Atenolol

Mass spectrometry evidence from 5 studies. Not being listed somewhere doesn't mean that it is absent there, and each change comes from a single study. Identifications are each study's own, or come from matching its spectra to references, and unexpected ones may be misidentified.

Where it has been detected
* feces (Homo sapiens) [2 studies]
* feces (microbial community with Homo sapiens) [2 studies]

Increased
* feces of adult male C57BL/6 mice | specific pathogen free microbiota vs germ-free | 3.9× (n=6)